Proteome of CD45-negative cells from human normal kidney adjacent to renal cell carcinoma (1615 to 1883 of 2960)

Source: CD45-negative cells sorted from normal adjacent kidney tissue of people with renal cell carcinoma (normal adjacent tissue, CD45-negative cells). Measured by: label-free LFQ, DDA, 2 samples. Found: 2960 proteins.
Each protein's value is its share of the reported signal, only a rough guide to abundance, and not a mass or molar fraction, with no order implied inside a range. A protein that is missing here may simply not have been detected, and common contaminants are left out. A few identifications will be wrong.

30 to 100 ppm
- AKR1D1
- ALDH18A1
- ANP32E
- AP1M1
- APCS
- ARF5
- ARL1
- ATPAF1
- BCAS2
- CLU
- CYP4A11/CYP4A22
- DDX6
- DES
- DUT
- EIF3C/EIF3CL
- EPB41L2
- FUCA1
- GALM
- GNA13
- GNB4
- HKDC1
- HNMT
- KPNA6/KPNA5
- LMCD1
- LSM4
- MFGE8
- MMAB
- MT-ATP6
- NAPSA
- NUP155
- PCBD1
- POR
- PPFIBP1
- PPM1F
- PPOX
- PRP4K
- PRPF31
- PSMB7
- PSMD9
- PURB
- RAB35
- RANBP2
- RBBP9
- RBM47
- RNASE6
- RNPS1
- SEC31A
- SF1
- SYPL1
- TCOF1
- TMLHE
- TXNDC12
- UBA2
- UBE2O
- WBP11

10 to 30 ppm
- AARS1
- ACADL
- ACP1
- ADAM10
- ALDH8A1
- ALG2
- AMPD3
- AMT
- ANO6
- APEH
- API5
- APOL2
- ARF6
- ARRB1
- ATAD1
- ATAD3A
- ATP2A2
- BACC1
- BHMT2
- CA4
- CACYBP
- CAPRIN1
- CCDC158
- CD47
- CD74
- CDA
- CDH2/CDH4
- CDK5RAP3
- CFL2
- CLMN
- CNPY3
- COL4A3
- COL4A4
- COPS2
- COPS3
- COPS5
- CREB1
- CRYAA
- CSE1L
- CST3
- DDX19A/DDX19B
- DNM1L
- DNPH1
- DPP3
- EIF3E
- EIF3G
- EIF4A2
- EIF4B
- EMC2
- EMD
- EML2
- ENO2
- EPN1
- EPPK1
- FBLL1
- FGF2
- FHIT
- FKBP11
- FKBP9
- FREM2
- GADD45GIP1
- GARS1
- GCN1
- GNA11
- GNAI3
- GNAS
- GNG5
- GOLGA2
- GORASP2
- GPD1L
- GSPT1
- GSTM1
- HACD3
- HGS
- HLA-DMB
- HPCAL1
- HSPA12A
- HTATIP2
- IGFBP7
- ISCU
- ISOC1
- KPNA4
- LARS2
- LLGL2
- LMAN2
- LMO7
- LSM3
- LSM6
- LUM
- LYPLA1
- MAP2K1
- MAPRE2
- MAT2B
- MBNL1
- MCEE
- MECR
- MLYCD
- MMAA
- MOB4
- MRPL1
- MRPL10
- MRPL18
- MRPL19
- MRPL23
- MRPL40
- MRPL43
- MRPL45
- MRPL46
- MRPS10
- MRPS16
- MRPS23
- MRPS35
- MSI2
- MT1F
- NADK2
- NAGK
- NAXD
- NDRG2
- NFU1
- NME3
- NOLC1
- NOSTRIN
- NPTN
- NT5C2
- NTPCR
- NUP98
- OSTF1
- OXSR1
- PALM3
- PDCD6
- PDK3
- PGRMC2
- PHPT1
- PIN1
- PITPNA
- POLDIP2
- POLR2B
- POLR2C
- PPP2R2A
- PRKCD
- PRKRA
- PRRC1
- PSMB2
- PSMD10
- PSMD14
- PSMD8
- PTGDS
- QKI
- QPRT
- RAB18
- RAB21
- RAB43
- RALB
- RBM4/RBM4B
- RPA2
- RPL31
- RPL35
- RPL36AL/RPL36A
- RRAGA/RRAGB
- S100A1
- SACM1L
- SAE1
- SCRN1
- SDF2L1
- SERPINA5
- SERPIND1
- SF3B6
- SKIC8
- SLC12A3
- SLTM
- SMARCA2
- SMARCA5
- SMS
- SNCG
- SNRPE
- SNX2
- SRRM2
- SRSF5
- STRN
- STXBP2
- SUGCT
- SUN2
- SURF4
- SYNE1
- TARS1
- TBCA
- TBL1XR1
- TBRG4
- TCERG1
- THNSL1
- TK2
- TMED5
- TNS2
- TOMM22
- TP53BP1
- TPD52
- TPD52L2
- TPSAB1/TPSB2
- TRA2A
- TUBB4A
- TXNL1
- U2SURP
- UACA
- UCHL5
- UFSP2
- UQCR10
- USO1
- VAPB
- VPS26A
- VTA1
- WASF2
- WDR18
- WDR5
- YY1